# LOC110258087 (alpha-1,2-Mannosidase), Sus scrofa [I3LIM8]

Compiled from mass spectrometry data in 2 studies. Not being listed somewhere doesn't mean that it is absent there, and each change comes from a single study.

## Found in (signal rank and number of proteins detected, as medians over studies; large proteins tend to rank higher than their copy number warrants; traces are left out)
distal colon	#1900 of 3200 (1 study)
stomach fundus	#1600 of 2400 (1 study)
pancreas	#2800 of 6000 (1 study)
cecum	#2200 of 3500 (1 study)
ileum	#2300 of 3300 (1 study)